Title: Staphylococcus aureus rplI (Large ribosomal subunit protein bL9)

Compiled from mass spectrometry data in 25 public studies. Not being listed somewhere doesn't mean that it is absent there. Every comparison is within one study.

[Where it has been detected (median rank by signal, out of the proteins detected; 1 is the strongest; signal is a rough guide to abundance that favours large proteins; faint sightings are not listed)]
  cultured cells — rank 240 of 1300 (21 studies, middle half 160 to 350)

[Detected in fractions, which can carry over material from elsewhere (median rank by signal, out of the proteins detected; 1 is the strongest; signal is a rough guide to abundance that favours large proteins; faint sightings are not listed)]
  cultured cells, cell surface — rank 96 of 630 (2 studies, 80 to 110)
  cultured cells, culture medium — rank 160 of 590 (3 studies, 140 to 190)

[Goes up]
  monensin-resistant mutant 2 vs susceptible parent strain — Staphylococcus aureus USA300 JE2 strains grown in Mueller-Hinton broth — 1.5× (n=2)
  monensin-resistant mutant 4 vs susceptible parent strain — Staphylococcus aureus USA300 JE2 strains grown in Mueller-Hinton broth — 1.4× (n=2)
  16 h vs 3 h of growth — secreted proteins from Staphylococcus aureus USA300 LAC cultures grown in TSB — 2.6× (n=4)

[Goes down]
  growth on bovine serum vs growth on BHI — Staphylococcus aureus JE2 (MRSA) cultures grown on agar — 1.7× (n=5)
  growth in milk vs growth on BHI — Staphylococcus aureus JE2 (MRSA) cultures grown on agar — 8.2× (n=5)
  growth in milk vs growth on bovine serum — Staphylococcus aureus JE2 (MRSA) cultures grown on agar — 4.5× (n=5)

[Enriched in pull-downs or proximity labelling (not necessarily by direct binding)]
  PL10 probe enrichment vs DMSO — probe-labelled proteins enriched from live Staphylococcus aureus USA300 TnpdxS cells — 2.4× (n=3)
  PL11 probe enrichment vs DMSO — probe-labelled proteins enriched from live Staphylococcus aureus USA300 TnpdxS cells — 2.6× (n=3)